Title: Mus musculus Fructose-bisphosphate aldolase B (Aldob) [Q91Y97]

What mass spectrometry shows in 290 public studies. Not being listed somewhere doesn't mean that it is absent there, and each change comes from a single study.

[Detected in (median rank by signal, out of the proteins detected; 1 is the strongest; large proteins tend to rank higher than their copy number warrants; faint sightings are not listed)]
- kidney cortex; #6 of 1700 (2 studies, 4 to 7)
- kidney; #11 of 4600 (29 studies, middle half 8 to 22)
- intestinal organoids; #12 of 4600 (3 studies, 5 to 210)
- liver; #13 of 4300 (100 studies, middle half 8 to 22)
- hepatocytes; #13 of 3900 (5 studies, 5 to 250)
- kidney tubules; #17 of 6100 (2 studies)
- kidney (Mus musculus with Mouse kidney parvovirus); #11 of 2100 (1 study)
- intestine; #35 of 6000 (4 studies, 2 to 130)
- abscess interface (Mus musculus with Staphylococcus aureus); #25 of 2200 (1 study)
- small intestine; #44 of 5200 (3 studies, 23 to 270)
- primary hepatocytes; #48 of 4900 (2 studies, 8 to 88)
- glomerulus; #51 of 4200 (5 studies, 21 to 340)
- kidney abscess (Mus musculus with Staphylococcus aureus); #48 of 2100 (1 study)
- jejunum; #73 of 4500 (4 studies, 58 to 100)
- intestinal juice; #38 of 360 (1 study)
- small intestine epithelium; #140 of 4200 (2 studies, 110 to 160)
- ileum; #110 of 1600 (3 studies, 82 to 180)
- blood plasma (Mus musculus with Candida albicans); #62 of 450 (1 study)
- kidney glomerulus; #280 of 8800 (1 study)
- ileum (Mus musculus with Schistosoma mansoni); #100 of 1100 (1 study)
- Paneth cells (Mus musculus with Salmonella enterica); #240 of 4600 (1 study)
- Paneth cells; #240 of 4600 (1 study)
- urine; #95 of 610 (5 studies, 88 to 200)
- colonic mucus; #160 of 1500 (1 study)
- large intestine; #410 of 7300 (1 study)
- astrocytes; #380 of 6100 (1 study)
- liver sinusoidal endothelial cells; #400 of 6500 (1 study)
- reprogrammed hepatocytes; #310 of 3800 (1 study)
- cecum; #380 of 4200 (1 study)
- blood serum; #160 of 680 (4 studies, 76 to 340)
- visceral adipose tissue; #480 of 6300 (2 studies, 65 to 890)
- pancreas; #520 of 7000 (3 studies, 450 to 1400)
- proximal colon; #500 of 5900 (1 study)
- distal colon; #530 of 6000 (1 study)
- glomeruli; #920 of 9700 (1 study)
- blood myeloid cells; #760 of 6000 (1 study)
- renal proximal tubule cells; #460 of 2000 (1 study)
- intestinal villus; #330 of 1000 (1 study)
- intestinal epithelial cells; #880 of 7300 (1 study)
- colon crypt stem cells; #420 of 1600 (1 study)
- colon; #660 of 3400 (11 studies, middle half 510 to 790)
- blood plasma; #330 of 840 (9 studies, middle half 290 to 450)
- muscle; #710 of 3500 (1 study)
- colon absorptive progenitor cells; #500 of 1600 (1 study)
- intestinal smooth muscle; #390 of 960 (1 study)
- colon epithelial cells; #990 of 5800 (4 studies, 560 to 1300)
- skeletal muscle fibers; #660 of 1800 (1 study)
- bone marrow stromal cells; #460 of 800 (1 study)
- cerebrospinal fluid; #720 of 1800 (1 study)
- right ventricle; #1200 of 4900 (3 studies, 1000 to 2400)
- fetal liver HSPCs; #1100 of 3300 (1 study)
- ascites; #720 of 1500 (2 studies, 710 to 730)
- liver-recruited macrophages; #1300 of 4600 (1 study)
- colon enterocytes; #770 of 1500 (1 study)
- heart; #1300 of 4500 (15 studies, middle half 1000 to 1600)
- neuroblastoma tumor; #1800 of 8200 (2 studies)
- intestinal crypt (Paneth cell-enriched); #660 of 1000 (1 study)
- colon epithelium (Mus musculus with Citrobacter rodentium); #1700 of 6300 (1 study)
- intestinal crypts; #1300 of 3800 (2 studies, 400 to 2200)
- embryo; #1700 of 5700 (1 study)
- brown adipose tissue; #1300 of 3300 (5 studies, 170 to 2100)
- colon (Mus musculus with Citrobacter rodentium); #1700 of 4700 (1 study)
- skeletal muscle; #1500 of 3600 (5 studies, 1100 to 4200)
- subcutaneous white adipose tissue; #2000 of 6900 (2 studies, 1700 to 2300)
- cortical GFP-negative cells; #1700 of 4700 (1 study)
- epididymal white adipose tissue; #1900 of 4800 (5 studies, 670 to 3600)
- cecal contents (microbial community with Mus musculus); #1200 of 1800 (1 study)
- synovial fluid; #1200 of 2000 (1 study)
- left ventricle; #1900 of 4900 (4 studies, 1500 to 3300)
- liver endothelial cells; #1800 of 4100 (1 study)
- stomach; #2500 of 7700 (1 study)
- spleen; #2800 of 8500 (4 studies, 1800 to 3500)
- cardiomyocytes; #2300 of 5800 (2 studies, 1700 to 2900)
- lung; #2800 of 7900 (3 studies, 1900 to 6300)
- heart left ventricle; #2200 of 4200 (1 study)
- Hepa 1-6 cells; #2700 of 6100 (2 studies, 680 to 4700)
- muscle-tendon junction; #2200 of 3400 (1 study)
- γδT17 cells; #2900 of 6100 (1 study)
- NIH-3T3 cells; #2900 of 5700 (1 study)
- pancreatic islets; #3200 of 7000 (2 studies, 1300 to 5000)
- quadriceps muscle; #2300 of 3600 (1 study)
- gonadal white adipocytes; #3500 of 7600 (1 study)
- podocytes; #2400 of 3500 (1 study)
- testis; #3000 of 5200 (1 study)
- neural retina; #3100 of 5300 (1 study)
- hippocampus; #3000 of 4800 (3 studies, 340 to 3100)
- left atrium; #3100 of 5300 (2 studies, 2600 to 3700)
- calvaria; #3200 of 4600 (1 study)
- brain; #4000 of 6700 (3 studies, 2600 to 5500)
- cultured microglia; #4100 of 7000 (1 study)
- thoracic aorta; #4800 of 7900 (1 study)
- adipose tissue; #4500 of 6500 (1 study)
- cortical neurons; #5500 of 8600 (1 study)

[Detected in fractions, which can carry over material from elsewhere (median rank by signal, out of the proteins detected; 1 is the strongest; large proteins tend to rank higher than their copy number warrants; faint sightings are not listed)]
- liver, extracellular vesicles; #3 of 1400 (1 study)
- liver, post-nuclear supernatant; #6 of 3800 (1 study)
- kidney, ribosomes; #2 of 310 (1 study)
- intestinal organoids, mitochondria; #6 of 2700 (1 study)
- liver, membranes; #7 of 3500 (1 study)
- liver, cytoplasm; #11 of 6600 (1 study)
- liver, ribosomes; #3 of 280 (1 study)
- hepatocytes, culture medium; #18 of 1400 (1 study)
- kidney, nuclear extract; #52 of 7200 (1 study)
- liver, nuclear extract; #64 of 6500 (1 study)
- primary hepatocytes, culture medium; #55 of 2900 (1 study)
- small intestine, extracellular vesicles; #32 of 900 (1 study)
- liver, extracellular matrix; #59 of 2800 (1 study)
- primary hepatocytes, insoluble fraction; #73 of 2200 (1 study)
- brain endothelial cells, extracellular vesicles; #130 of 4900 (1 study)
- kidney, extracted fraction; #120 of 2300 (1 study)
- liver, nucleus; #130 of 2800 (1 study)
- liver, decellularized extracellular matrix; #31 of 140 (1 study)
- mouse embryonic fibroblasts, extracellular vesicles; #53 of 280 (1 study)
- liver, mitochondria; #180 of 2100 (6 studies, 32 to 360)
- kidney, integral membranes; #180 of 1700 (1 study)
- Melan-A cells, extracellular vesicles; #180 of 830 (1 study)
- reprogrammed hepatocytes, culture medium; #260 of 1700 (1 study)
- C2C12 cells, extracellular vesicles; #160 of 540 (1 study)
- MIN6 cells, extracellular vesicles; #260 of 1100 (1 study)
- embryonic stem cells, chromatin; #720 of 7900 (1 study)
- kidney, mitochondria; #330 of 1600 (1 study)
- intestine, integral membranes; #460 of 1900 (1 study)
- B16-F10 cells, extracellular vesicles; #400 of 1300 (1 study)
- heart, decellularized extracellular matrix; #620 of 2600 (1 study)
- brain, nucleus; #730 of 3100 (1 study)

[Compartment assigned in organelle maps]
- cytoplasm; liver

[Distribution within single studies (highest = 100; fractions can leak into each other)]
- right ventricle 100, left atrium 28, left ventricle 27, right atrium 3
- liver 100, kidney 99, heart 34, skeletal muscle 31, down to spleen 22
- liver 100, kidney 74, brain 7
- kidney 100
- liver 100, kidney 82, brain 16
- liver 100, kidney 99, small intestine 28, large intestine 6, down to spleen 1

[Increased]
- high-fat diet vs regular chow diet, 6 months — aorta of Ldlr-deficient mice — 3.6x (n=4)
- activated vs naive — primary B cells from mouse lymph nodes — quantified only in Activated control (n=3)
- high-fat diet vs chow diet, both without exercise — blood plasma of male C57BL/6J mice — 8.7x (n=11)
- Candida albicans infection vs naive, in wild-type mice — blood plasma of C57BL/6J wild-type mice — 44x (n=6)
- yeast infection (72 h) vs naive, in wild-type mice — blood plasma of 8-week-old C57BL/6J wild-type mice — 43x (n=6)
- 5 days after Trypanosoma brucei brucei infection vs before infection, in control Black mice — blood plasma of C57BL/6 (Black) mice — 7.9x (n=4)
- 5 days after Trypanosoma brucei brucei infection vs before infection, in haptoglobin-knockout mice — blood plasma of haptoglobin-knockout mice — 12x (n=4)
- 12 days after Trypanosoma brucei brucei infection vs before infection, in haptoglobin-knockout mice — blood plasma of haptoglobin-knockout mice — 2x (n=3)
- high-fat diet vs normal chow diet — interscapular brown adipose tissue of mice — 4.6x (n=4)
- 24 h starvation vs untreated — cultured Kras-driven mouse cancer cells (PMXS vector control line) — 1.7x (n=3)
- pexidartinib (PLX3397) microglia depletion vs untreated control — cerebrospinal fluid of 3-month-old C57BL/6J mice — 2.5x (n=9)
- medium from Atg7 knockout adipocytes vs medium from wild type adipocytes, both on high-fat diet — medium conditioned for 24 h by gonadal white adipose tissue adipocytes from high-fat-diet-fed mice — 1.5x (n=4)
- differentiated enterocyte-like state (Wnt inhibition with IWP-2) vs crypt-like state (Wnt stimulation with CHIR99021) — mini-gut organoids grown from mouse Lgr5+ intestinal stem cells in Matrigel — 24x (n=3)
- differentiated enterocyte-like state (Wnt inhibition with IWP-2) vs crypt-like state (Wnt stimulation with CHIR99021) — culture medium of mini-gut organoids grown from mouse Lgr5+ intestinal stem cells — 3.8x (n=2)
- differentiated (Wnt inhibition, IWP-2) vs crypt-like (Wnt stimulation, CHIR99021) — mini-gut organoids grown in Matrigel from mouse Lgr5+ intestinal stem cells — 24x (n=3)
- 4 weeks vs 1 week of age — kidney of C57BL/6J mice — 3x (n=10)
- potassium-deficient diet vs normal diet — kidney of wild-type mice — 2x (n=3)
- 4 weeks vs 1 week of age — liver of C57BL/6J mice — 1.6x (n=10)
- long-acting glucagon analogue vs vehicle, chow diet — liver of mice — 1.6x (n=4)
- old (20 months) vs young (3 months) — right ventricle of male C57BL/6J mice — 2x (n=5)
- dietary restriction vs ad libitum feeding — small intestinal crypts of young mice — 1.6x (n=4)

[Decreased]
- high-intensity interval training vs no exercise, both on a high-fat diet — blood plasma of male C57BL/6J mice — 3.8x (n=8)
- wild-type C. rodentium-attached cells (6 dpi) vs uninfected — EpCAM+ colonic epithelial cells sorted from distal colon of C57BL/6 mice — 2.7x (n=3)
- CRM12 C. rodentium-attached cells (6 dpi) vs uninfected — EpCAM+ colonic epithelial cells sorted from distal colon of C57BL/6 mice — 2.3x (n=3)
- treated vs untreated — distal colon of mice — 1.8x (n=8)
- Alpk3 W1538X mutant (control AAV9) vs wild type — hearts of adult C57BL/6J mice — 2.6x (n=5)
- Rbm20 knockout vs wild type — NP-40 soluble fraction of left ventricles of 14-17 week old mice — 2.1x (n=4)
- wild-type Citrobacter rodentium infection vs uninfected — intestinal epithelial cells isolated from the colon of mice — 2x (n=2)
- unilateral ureteral obstruction vs sham operation — kidney of adult mice — 5.4x (n=5)
- high-fat diet and L-NAME vs standard chow diet — left ventricle of adult mice — 2.5x (n=5)
- high-fat diet, L-NAME and chronic hypoxia vs standard chow diet — left ventricle of adult mice — 3.9x (n=5)
- DEN-induced tumor vs saline-treated liver — mitochondria isolated from liver of adult C3H/HeJ mice — 1.6x (n=8)
- MYC-driven hepatocellular carcinoma (MYC on) vs normal liver (MYC off) — liver of LAP-tTA/tetO-MYC mice — 23x (n=9)
- hepatocyte Tsc1 knockout with RagA GTP vs wild type — livers of adult female mice after 24 h fasting — 1.4x (n=4)
- 450 mOsm/l medium vs 350 mOsm/l control, both at 37 °C — quiescent primary lung fibroblasts from mice, grown to confluence in culture — 1.4x (n=2)
- 32 °C vs 37 °C, both in 350 mOsm/l medium — quiescent primary lung fibroblasts from mice, grown to confluence in culture — 1.7x (n=2)
- Pkp2 conditional knockout vs control — right ventricle of mice — 2.9x (n=5)
- high-fat diet, L-NAME and chronic hypoxia vs standard chow diet — right ventricle of adult mice — 4.1x (n=4)

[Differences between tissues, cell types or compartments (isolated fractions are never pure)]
- abscess interface vs cortex, 10 days post infection — Mus musculus — 56x lower (n=2)
- secretory progenitors and deep crypt secretory cells vs stem cells — Mus musculus — 7.2x lower (n=3)
- cTECs vs mTECs — Mus musculus — 2.3x lower (n=3)
- crypt region (Paneth cell-enriched) vs villi — laser-capture microdissected regions of mouse small intestine — 2.7x lower (n=3)
- villi vs crypts, both pair-fed — Mus musculus — 3.5x higher (n=7)
- kidney vs brain — Mus musculus — 11x higher (n=2)
- kidney vs brain — Mus musculus — 5x higher (n=2)
- kidney vs liver, ZT7 — Mus musculus nuclear extract — 1.6x higher (n=3)
- kidney vs liver, ZT10 — Mus musculus nuclear extract — 1.6x lower (n=3)
- abscess vs cortex, 4 days post infection — Mus musculus — 4.5x lower (n=3)
- abscess vs cortex, 10 days post infection — Mus musculus — 170x lower (n=2)
- Lgr5-high cells vs Lgr5-low cells — Mus musculus — 2.4x lower (n=12)
- lobule layer 8 vs lobule layer 1 — hepatocytes sorted by CD73 and E-cadherin from mouse liver — 3.2x higher (n=5)
- liver vs brain — Mus musculus — 15x higher (n=2)
- pericentric heterochromatin vs whole nuclei, liver — Mus musculus liver — 11x lower (n=3)
- liver vs brain — Mus musculus — 6.1x higher (n=2)
- lung vs kidney — Mus musculus — quantified only in kidney (n=3)
- lung vs liver — Mus musculus membranes — 420x lower (n=3)
- lung vs liver, ZT7 — Mus musculus nuclear extract — 170x lower (n=3)
- lung vs liver, ZT10 — Mus musculus nuclear extract — quantified only in Liver ZT10 (n=3)
- right atrium vs right ventricle — heart tissue of mice — 25x lower (n=3)

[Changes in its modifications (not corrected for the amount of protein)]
- K147 lactylation (Q91Y97): severe AKI day 7 vs control — kidney of mice — 2.1x lower (n=3)